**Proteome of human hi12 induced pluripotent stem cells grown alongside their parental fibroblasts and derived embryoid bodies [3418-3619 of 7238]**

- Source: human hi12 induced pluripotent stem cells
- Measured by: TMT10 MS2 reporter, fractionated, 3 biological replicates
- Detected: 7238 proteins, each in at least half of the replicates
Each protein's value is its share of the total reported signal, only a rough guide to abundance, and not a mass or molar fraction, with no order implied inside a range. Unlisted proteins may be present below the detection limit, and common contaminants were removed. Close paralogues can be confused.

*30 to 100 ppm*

| Gene | Accession | Protein |
| --- | --- | --- |
| ABCC5 | O15440 | ATP-binding cassette sub-family C member 5 |
| ABHD16A | O95870 | Phosphatidylserine lipase ABHD16A |
| ACAA1 | P09110 | 3-ketoacyl-CoA thiolase, peroxisomal |
| ACAD9 | Q9H845 | Complex I assembly factor ACAD9, mitochondrial |
| ADO | Q96SZ5 | 2-aminoethanethiol dioxygenase |
| ALG1 | Q9BT22 | Chitobiosyldiphosphodolichol beta-mannosyltransferase |
| AP1M2 | Q9Y6Q5 | AP-1 complex subunit mu-2 |
| AP2S1 | P53680 | AP-2 complex subunit sigma |
| ARHGAP21 | Q5T5U3 | Rho GTPase-activating protein 21 |
| ARL2 | P36404 | ADP-ribosylation factor-like protein 2 |
| ARL6IP4 | Q66PJ3 | ADP-ribosylation factor-like protein 6-interacting protein 4 |
| ASAH1 | Q13510 | Acid ceramidase |
| ATP5MG | O75964 | ATP synthase F(0) complex subunit g, mitochondrial |
| BABAM1 | Q9NWV8 | BRISC and BRCA1-A complex member 1 |
| BEND3 | Q5T5X7 | BEN domain-containing protein 3 |
| BRCA1 | P38398 | Breast cancer type 1 susceptibility protein |
| BROX | Q5VW32 | BRO1 domain-containing protein BROX |
| BTBD2 | Q9BX70 | BTB/POZ domain-containing protein 2 |
| CARNMT1 | Q8N4J0 | Carnosine N-methyltransferase |
| CASP6 | P55212 | Caspase-6 |
| CD320 | Q9NPF0 | CD320 antigen |
| CD74 | P04233 | HLA class II histocompatibility antigen gamma chain |
| CGGBP1 | Q9UFW8 | CGG triplet repeat-binding protein 1 |
| CKMT1A | P12532 | Creatine kinase U-type, mitochondrial |
| CLCC1 | Q96S66 | Chloride channel CLIC-like protein 1 |
| CLSTN1 | O94985 | Calsyntenin-1 |
| CMPK1 | P30085 | UMP-CMP kinase |
| COA3 | Q9Y2R0 | Cytochrome c oxidase assembly factor 3 homolog, mitochondrial |
| COPS6 | Q7L5N1 | COP9 signalosome complex subunit 6 |
| COQ7 | Q99807 | NADPH-dependent 3-demethoxyubiquinone 3-hydroxylase, mitochondrial |
| CRABP2 | P29373 | Cellular retinoic acid-binding protein 2 |
| CRACD | Q6ZU35 | Capping protein-inhibiting regulator of actin dynamics |
| DAAM1 | Q9Y4D1 | Disheveled-associated activator of morphogenesis 1 |
| DCP1B | Q8IZD4 | mRNA-decapping enzyme 1B |
| DCTN3 | O75935 | Dynactin subunit 3 |
| DCTPP1 | Q9H773 | dCTP pyrophosphatase 1 |
| DDRGK1 | Q96HY6 | DDRGK domain-containing protein 1 |
| DECR1 | Q16698 | 2,4-dienoyl-CoA reductase [(3E)-enoyl-CoA-producing], mitochondrial |
| DIABLO | Q9NR28 | Diablo IAP-binding mitochondrial protein |
| DNAJC21 | Q5F1R6 | DnaJ homolog subfamily C member 21 |
| DPM1 | O60762 | Dolichol-phosphate mannosyltransferase subunit 1 |
| DSN1 | Q9H410 | Kinetochore-associated protein DSN1 homolog |
| EFHD2 | Q96C19 | EF-hand domain-containing protein D2 |
| EIF2B1 | Q14232 | Translation initiation factor eIF2B subunit alpha |
| EIF4A2 | Q14240 | Eukaryotic initiation factor 4A-II |
| EIF4E2 | O60573 | Eukaryotic translation initiation factor 4E type 2 |
| EML3 | Q32P44 | Echinoderm microtubule-associated protein-like 3 |
| EPB41L5 | Q9HCM4 | Band 4.1-like protein 5 |
| ERO1A | Q96HE7 | ERO1-like protein alpha |
| EXT2 | Q93063 | Exostosin-2 |
| FAM193A | P78312 | Protein FAM193A |
| FAM98A | Q8NCA5 | Protein FAM98A |
| FASTKD2 | Q9NYY8 | FAST kinase domain-containing protein 2, mitochondrial |
| FBXO22 | Q8NEZ5 | F-box only protein 22 |
| FDXR | P22570 | NADPH:adrenodoxin oxidoreductase, mitochondrial |
| FKBP1A | P62942 | Peptidyl-prolyl cis-trans isomerase FKBP1A |
| FNDC3B | Q53EP0 | Fibronectin type III domain-containing protein 3B |
| FOXK1 | P85037 | Forkhead box protein K1 |
| FPGS | Q05932 | Folylpolyglutamate synthase, mitochondrial |
| FTO | Q9C0B1 | Alpha-ketoglutarate-dependent dioxygenase FTO |
| GDI1 | P31150 | Rab GDP dissociation inhibitor alpha |
| GFM2 | Q969S9 | Ribosome-releasing factor 2, mitochondrial |
| GNAO1 | P09471 | Guanine nucleotide-binding protein G(o) subunit alpha |
| GNS | P15586 | N-acetylglucosamine-6-sulfatase |
| GPAT4 | Q86UL3 | Glycerol-3-phosphate acyltransferase 4 |
| GRHPR | Q9UBQ7 | Glyoxylate reductase/hydroxypyruvate reductase |
| GTF2B | Q00403 | Transcription initiation factor IIB |
| GTF2E2 | P29084 | Transcription initiation factor IIE subunit beta |
| HAUS1 | Q96CS2 | HAUS augmin-like complex subunit 1 |
| HDDC2 | Q7Z4H3 | 5'-deoxynucleotidase HDDC2 |
| HEATR5A | Q86XA9 | HEAT repeat-containing protein 5A |
| HGH1 | Q9BTY7 | Protein HGH1 homolog |
| HINT1 | P49773 | Adenosine 5'-monophosphoramidase HINT1 |
| HINT2 | Q9BX68 | Adenosine 5'-monophosphoramidase HINT2 |
| HPS6 | Q86YV9 | BLOC-2 complex member HPS6 |
| ING3 | Q9NXR8 | Inhibitor of growth protein 3 |
| ING5 | Q8WYH8 | Inhibitor of growth protein 5 |
| INSR | P06213 | Insulin receptor |
| IQGAP3 | Q86VI3 | Ras GTPase-activating-like protein IQGAP3 |
| IREB2 | P48200 | Iron-responsive element-binding protein 2 |
| ITSN2 | Q9NZM3 | Intersectin-2 |
| KATNB1 | Q9BVA0 | Katanin p80 WD40 repeat-containing subunit B1 |
| KIF1C | O43896 | Kinesin-like protein KIF1C |
| KIF3B | O15066 | Kinesin-like protein KIF3B |
| KLHL12 | Q53G59 | Kelch-like protein 12 |
| KRT7 | P08729 | Keratin, type II cytoskeletal 7 |
| KSR1 | Q8IVT5 | Kinase suppressor of Ras 1 |
| L2HGDH | Q9H9P8 | L-2-hydroxyglutarate dehydrogenase, mitochondrial |
| LDAH | Q9H6V9 | Lipid droplet-associated hydrolase |
| LONP2 | Q86WA8 | Lon protease homolog 2, peroxisomal |
| LRCH3 | Q96II8 | DISP complex protein LRCH3 |
| MAN2B1 | O00754 | Lysosomal alpha-mannosidase |
| MARF1 | Q9Y4F3 | Meiosis regulator and mRNA stability factor 1 |
| MCAM | P43121 | Cell surface glycoprotein MUC18 |
| MEAK7 | Q6P9B6 | MTOR-associated protein MEAK7 |
| MECR | Q9BV79 | Enoyl-[acyl-carrier-protein] reductase, mitochondrial |
| MED15 | Q96RN5 | Mediator of RNA polymerase II transcription subunit 15 |
| MED6 | O75586 | Mediator of RNA polymerase II transcription subunit 6 |
| MNAT1 | P51948 | CDK-activating kinase assembly factor MAT1 |
| MRPL11 | Q9Y3B7 | Large ribosomal subunit protein uL11m |
| MRPL2 | Q5T653 | Large ribosomal subunit protein uL2m |
| MRPL50 | Q8N5N7 | Large ribosomal subunit protein mL50 |
| MRTFB | Q9ULH7 | Myocardin-related transcription factor B |
| MSI1 | O43347 | RNA-binding protein Musashi homolog 1 |
| MTMR9 | Q96QG7 | Myotubularin-related protein 9 |
| MTX2 | O75431 | Metaxin-2 |
| NAGK | Q9UJ70 | N-acetyl-D-glucosamine kinase |
| NARF | Q9UHQ1 | Nuclear prelamin A recognition factor |
| NCAPH2 | Q6IBW4 | Condensin-2 complex subunit H2 |
| NDUFAF2 | Q8N183 | NADH dehydrogenase [ubiquinone] 1 alpha subcomplex assembly factor 2 |
| NDUFS7 | O75251 | NADH dehydrogenase [ubiquinone] iron-sulfur protein 7, mitochondrial |
| NECAP2 | Q9NVZ3 | Adaptin ear-binding coat-associated protein 2 |
| NECTIN2 | Q92692 | Nectin-2 |
| NFYC | Q13952 | Nuclear transcription factor Y subunit gamma |
| NHSL1 | Q5SYE7 | NHS-like protein 1 |
| NID1 | P14543 | Nidogen-1 |
| NR2F6 | P10588 | Nuclear receptor subfamily 2 group F member 6 |
| NRBF2 | Q96F24 | Nuclear receptor-binding factor 2 |
| NRBP1 | Q9UHY1 | Nuclear receptor-binding protein |
| NSMCE4A | Q9NXX6 | Non-structural maintenance of chromosomes element 4 homolog A |
| NTMT1 | Q9BV86 | N-terminal Xaa-Pro-Lys N-methyltransferase 1 |
| NUDT11 | Q96G61 | Diphosphoinositol polyphosphate phosphohydrolase 3-beta |
| OS9 | Q13438 | Protein OS-9 |
| PALM3 | A6NDB9 | Paralemmin-3 |
| PDCD4 | Q53EL6 | Programmed cell death protein 4 |
| PDXK | O00764 | Pyridoxal kinase |
| PEAK1 | Q9H792 | Inactive tyrosine-protein kinase PEAK1 |
| PEX19 | P40855 | Peroxisomal biogenesis factor 19 |
| PFDN4 | Q9NQP4 | Prefoldin subunit 4 |
| PIN1 | Q13526 | Peptidyl-prolyl cis-trans isomerase NIMA-interacting 1 |
| PIN4 | Q9Y237 | Peptidyl-prolyl cis-trans isomerase NIMA-interacting 4 |
| PIR | O00625 | Pirin |
| POLR1C | O15160 | DNA-directed RNA polymerases I and III subunit RPAC1 |
| PPP1R12C | Q9BZL4 | Protein phosphatase 1 regulatory subunit 12C |
| PPP1R9B | Q96SB3 | Neurabin-2 |
| PPP2R5E | Q16537 | Serine/threonine-protein phosphatase 2A 56 kDa regulatory subunit epsilon isoform |
| PPP4C | P60510 | Serine/threonine-protein phosphatase 4 catalytic subunit |
| PREPL | Q4J6C6 | Prolyl endopeptidase-like |
| PRKRIP1 | Q9H875 | PRKR-interacting protein 1 |
| QPRT | Q15274 | Nicotinate-nucleotide pyrophosphorylase [carboxylating] |
| RAB9A | P51151 | Ras-related protein Rab-9A |
| RABEPK | Q7Z6M1 | Rab9 effector protein with kelch motifs |
| RBBP7 | Q16576 | Histone-binding protein RBBP7 |
| RBM3 | P98179 | RNA-binding protein 3 |
| RERE | Q9P2R6 | Arginine-glutamic acid dipeptide repeats protein |
| RHOG | P84095 | Rho-related GTP-binding protein RhoG |
| RLF | Q13129 | Zinc finger protein Rlf |
| RNF2 | Q99496 | E3 ubiquitin-protein ligase RING2 |
| RNF25 | Q96BH1 | E3 ubiquitin-protein ligase RNF25 |
| RPTOR | Q8N122 | Regulatory-associated protein of mTOR |
| RPUSD2 | Q8IZ73 | Pseudouridylate synthase RPUSD2 |
| RSRC1 | Q96IZ7 | Serine/Arginine-related protein 53 |
| S100A13 | Q99584 | Protein S100-A13 |
| SAP30 | O75446 | Histone deacetylase complex subunit SAP30 |
| SBF1 | O95248 | Myotubularin-related protein 5 |
| SCPEP1 | Q9HB40 | Retinoid-inducible serine carboxypeptidase |
| SELENOH | Q8IZQ5 | Selenoprotein H |
| SERPINE2 | P07093 | Glia-derived nexin |
| SHC1 | P29353 | SHC-transforming protein 1 |
| SLC35A4 | L0R6Q1 | SLC35A4 upstream open reading frame protein |
| SLC7A1 | P30825 | High affinity cationic amino acid transporter 1 |
| SLC7A5 | Q01650 | Large neutral amino acids transporter small subunit 1 |
| SRA1 | Q9HD15 | Steroid receptor RNA activator 1 |
| SRCAP | Q6ZRS2 | Helicase SRCAP |
| STK3 | Q13188 | Serine/threonine-protein kinase 3 |
| TCAF1 | Q9Y4C2 | TRPM8 channel-associated factor 1 |
| TCF3 | P15923 | Transcription factor E2-alpha |
| TDRP | Q86YL5 | Testis development-related protein |
| TFCP2 | Q12800 | Alpha-globin transcription factor CP2 |
| TGS1 | Q96RS0 | Trimethylguanosine synthase |
| TIPIN | Q9BVW5 | TIMELESS-interacting protein |
| TMED3 | Q9Y3Q3 | Transmembrane emp24 domain-containing protein 3 |
| TNS3 | Q68CZ2 | Tensin-3 |
| TPMT | P51580 | Thiopurine S-methyltransferase |
| TRAPPC4 | Q9Y296 | Trafficking protein particle complex subunit 4 |
| TRIM22 | Q8IYM9 | E3 ubiquitin-protein ligase TRIM22 |
| TRIM56 | Q9BRZ2 | E3 ubiquitin-protein ligase TRIM56 |
| TSPYL1 | Q9H0U9 | Testis-specific Y-encoded-like protein 1 |
| TST | Q16762 | Thiosulfate sulfurtransferase |
| TYW5 | A2RUC4 | tRNA wybutosine-synthesizing protein 5 |
| UBA52 | P62987 | Ubiquitin-ribosomal protein eL40 fusion protein |
| UBE2I | P63279 | SUMO-conjugating enzyme UBC9 |
| UBE2Q1 | Q7Z7E8 | Ubiquitin-conjugating enzyme E2 Q1 |
| UBE2V2 | Q15819 | Ubiquitin-conjugating enzyme E2 variant 2 |
| UNC119B | A6NIH7 | Protein unc-119 homolog B |
| URI1 | O94763 | Unconventional prefoldin RPB5 interactor 1 |
| USP1 | O94782 | Ubiquitin carboxyl-terminal hydrolase 1 |
| VPS26A | O75436 | Vacuolar protein sorting-associated protein 26A |
| VPS33A | Q96AX1 | Vacuolar protein sorting-associated protein 33A |
| WDCP | Q9H6R7 | WD repeat and coiled-coil-containing protein |
| WDSUB1 | Q8N9V3 | WD repeat, SAM and U-box domain-containing protein 1 |
| WRNIP1 | Q96S55 | ATPase WRNIP1 |
| YAP1 | P46937 | Transcriptional coactivator YAP1 |
| YBX3 | P16989 | Y-box-binding protein 3 |
| ZBED5 | Q49AG3 | Zinc finger BED domain-containing protein 5 |
| ZFAND6 | Q6FIF0 | AN1-type zinc finger protein 6 |
| ZGPAT | Q8N5A5 | Zinc finger CCCH-type with G patch domain-containing protein |
| ZNF185 | O15231 | Zinc finger protein 185 |
| ZNF292 | O60281 | Zinc finger protein 292 |
| ZNF512 | Q96ME7 | Zinc finger protein 512 |
| ZNF845/ZNF701 | Q96IR2 | Zinc finger protein 845 |
| ZZEF1 | O43149 | Zinc finger ZZ-type and EF-hand domain-containing protein 1 |